== Galactose ==

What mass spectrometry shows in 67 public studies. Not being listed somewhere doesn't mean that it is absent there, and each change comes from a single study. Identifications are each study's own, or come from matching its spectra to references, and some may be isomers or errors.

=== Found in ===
liver (Mus musculus) — 5 studies
urine (Homo sapiens) — 4 studies
blood serum (Homo sapiens) — 3 studies
embryo (Hordeum vulgare) — 2 studies
heart (Mus musculus) — 2 studies
hippocampus (Mus musculus) — 2 studies
cortex (Mus musculus) — 2 studies
cultured cells (Saccharomyces cerevisiae) — 2 studies
cultured cells (Acinetobacter johnsonii) — 1 study
cultured cells (Acinetobacter radioresistens) — 1 study
mature leaf (Amaranthus caudatus) — 1 study
root (Amaranthus caudatus) — 1 study
young leaf (Amaranthus caudatus) — 1 study
seedling shoots (Arabidopsis thaliana) — 1 study
cultured cells (Beauveria bassiana) — 1 study
leaf (Brassica nigra) — 1 study
cultured cells (Breviolum minutum) — 1 study
duodenum (Canis lupus familiaris) — 1 study
ileum (Canis lupus familiaris) — 1 study
colon (Canis lupus familiaris) — 1 study
rectum (Canis lupus familiaris) — 1 study
whole larvae (Centroptilum triangulifer) — 1 study
larva (Duponchelia fovealis) — 1 study
larva (Duponchelia fovealis with Beauveria bassiana) — 1 study
cultured cells (Escherichia coli) — 1 study
colonized wood (Exidia glandulosa with Fagus sylvatica) — 1 study
feces (Felis catus) — 1 study
blood plasma (Homo sapiens) — 1 study
K562 cells (Homo sapiens) — 1 study
breast milk (Homo sapiens) — 1 study
liver (Homo sapiens) — 1 study
feces (Homo sapiens with microbial community) — 1 study
saliva (Homo sapiens) — 1 study
feces (Homo sapiens) — 1 study
intestinal lumen (Homo sapiens) — 1 study
stool (Homo sapiens) — 1 study
brain organoids (Homo sapiens) — 1 study
rectal tumor (Homo sapiens) — 1 study
red blood cells (Homo sapiens) — 1 study
red blood cells (Homo sapiens with Babesia divergens) — 1 study
cerebellum (Homo sapiens) — 1 study
shoot (Hordeum vulgare) — 1 study
seed (Lens culinaris) — 1 study
pupa (Megachile rotundata) — 1 study
brain (Mesocricetus auratus) — 1 study
colonized wood (Mucidula mucida with Fagus sylvatica) — 1 study
bone marrow-derived macrophages (Mus musculus) — 1 study
brain (Mus musculus) — 1 study
heart ventricle (Mus musculus) — 1 study
skeletal muscle (Mus musculus) — 1 study
subcutaneous adipose tissue (Mus musculus) — 1 study
dorsal vagal complex (Mus musculus) — 1 study
caryopsis (Oryza sativa) — 1 study
whole plant (Oryza sativa) — 1 study
leaf (Panicum maximum) — 1 study
acorn (Quercus ilex) — 1 study
leaf (Quercus ilex) — 1 study
root (Quercus ilex) — 1 study
bone mesenchymal stem cells (Rattus norvegicus) — 1 study
cultured cells (Sinorhizobium meliloti) — 1 study
cultured cells (Streptococcus mutans) — 1 study
cultured cells (Symbiodinium microadriaticum) — 1 study
seed (Vigna unguiculata) — 1 study
wine (Vitis vinifera) — 1 study
leaf (Zea mays) — 1 study
kernel (Zea mays) — 1 study
feces (microbial community with Canis lupus familiaris) — 1 study
cultured cells (microbial community) — 1 study

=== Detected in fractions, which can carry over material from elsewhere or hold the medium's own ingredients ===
egg, polar extract (Apis mellifera) — 1 study
cultured cells, culture medium (Escherichia coli) — 1 study
erythrocyte culture medium, culture medium (Homo sapiens) — 1 study
erythrocyte culture medium, culture medium (Homo sapiens with Babesia divergens) — 1 study
brain, tissue homogenate supernatant (Mus musculus with Staphylococcus aureus) — 1 study
galea, tissue homogenate supernatant (Mus musculus with Staphylococcus aureus) — 1 study
periprosthetic tissue, tissue homogenate supernatant (Mus musculus with Staphylococcus aureus) — 1 study

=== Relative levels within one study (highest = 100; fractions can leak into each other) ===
Quercus ilex: acorn 100, root 92, leaf 14

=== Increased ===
day-160 brain organoids derived from human induced pluripotent stem cells | PMM2-CDG vs control | 2.6x (n=3)
intracellular metabolites of Sinorhizobium meliloti Rm2011 cells grown in M9 minimal medium with sucrose | pSymB deletion vs wild type | 4.1x (n=5)
Saccharomyces cerevisiae cells grown in YPAD medium | rapamycin vs DMSO, wild-type | 1.9x (n=4)
Saccharomyces cerevisiae cells grown in YPAD medium | rapamycin vs DMSO, gem1 knockout | 1.5x (n=4)
Microchloropsis gaditana NIES 2587 cells grown in F/2 medium | high CO2 (3%) vs very-low CO2 (0.03%), 24 h | 7.6x (n=3)
cell-free culture broth of Acinetobacter johnsonii 2P08AA grown in 0.2x M9 medium with 25 µM Fe and ethanol | 0.1% Kleenol 30 vs untreated | 28x (n=3)
co-culture of Lentilactobacillus kefiri and Lactobacillus kefiranofaciens cells grown in MRS medium | 37 °C vs 30 °C growth temperature | 9x (n=10)
culture supernatant of human A+ erythrocyte cultures | Babesia divergens infection vs uninfected | 3x (n=4)
feces of healthy adult domestic shorthair cats | clindamycin with placebo (days 26-28) vs baseline | 2.3x (n=8)
feces of infants and young children | age 2 months vs birth | 10x (n=40)
feces of infants and young children | age 6 months vs birth | 4.3x (n=40)
roots of hydroponically grown Amaranthus caudatus plants | zinc sulfate (300 µmol/L, 1 week) vs untreated | 7.6x (n=3)
seeds of Lens culinaris cv. Anicia | late (24 h) vs early (12 h) imbibition at 25°C | 3.3x (n=3)
seeds of Lens culinaris cv. Anicia | early imbibition at 30°C (8 h) vs dry seeds | 2.8x (n=3)
seeds of Lens culinaris cv. Anicia | late (24 h) vs early (8 h) imbibition at 30°C | 2.8x (n=3)
shoots of Arabidopsis thaliana accession Col-0 | nitrogen deficiency vs nitrogen sufficient, both well watered | 2.6x (n=6)
shoots of Arabidopsis thaliana accession Bur-0 | nitrogen deficiency vs nitrogen sufficient, both well watered | 2.3x (n=7)
shoots of Arabidopsis thaliana accession Bur-0 | combined drought and nitrogen deficiency vs well watered nitrogen sufficient | 1.7x (n=7)
shoots of Arabidopsis thaliana accession Cvi-0 | nitrogen deficiency vs nitrogen sufficient, both well watered | 2.2x (n=7)

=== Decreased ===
serum of adult male mice | 24 h fasted vs fed, both saline-treated | 3x (n=4)
primary bone mesenchymal stem cells of young male rats cultured on titanium substrates | BPTES@MNT-coated titanium vs plain titanium | 2.5x (n=3)
primary bone mesenchymal stem cells of young male rats cultured on titanium substrates | BPTES@MNT/PGA-coated titanium vs plain titanium | 2.3x (n=3)
Saccharomyces cerevisiae cells grown in YPAD medium | concanamycin A vs DMSO, wild-type | 14x (n=4)
rosette leaves of 3-week-old Arabidopsis thaliana Col-0 (DR5 line) plants | drought for 12 days vs well-watered, wild type | 3x (n=5)
rosette leaves of 3-week-old Arabidopsis thaliana Col-0 (DR5 line) plants | drought for 14 days vs well-watered, wild type | 39x (n=5)
rosette leaves of 3-week-old Arabidopsis thaliana Col-0 (DR5 line) plants | drought for 12 days vs well-watered, hda6 mutant | 3.3x (n=5)
rosette leaves of 3-week-old Arabidopsis thaliana Col-0 (DR5 line) plants | drought for 14 days vs well-watered, hda6 mutant | 150x (n=4)
leaves of 4-week-old Brassica nigra plants | methyl jasmonate vs mock-sprayed control | 2.7x (n=10)
liver of adult male and female C57BL/6J mice | high-fat diet vs normal chow diet | 1.6x (n=39)
whole pupae of the alfalfa leafcutting bee Megachile rotundata | melanized pupae vs red-eye pupae | 1.6x (n=20)
seeds of cowpea (Vigna unguiculata) | germinated 24 h (30 °C, 6 h light, 110% water) vs soaked 5 h | 1.8x (n=3)
urine of healthy adult men | metformin treatment vs control | 6.6x (n=20)

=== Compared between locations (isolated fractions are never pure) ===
intestinal contents of healthy adult dogs | colon vs ileum | 7.3x higher (n=6)
Mus musculus tissue homogenate supernatant | galea vs brain, day 3 post-infection | 1.8x lower (n=5)
Quercus ilex | leaf vs acorn | 4.7x lower (n=3)
Quercus ilex | root vs leaf | 5.2x higher (n=3)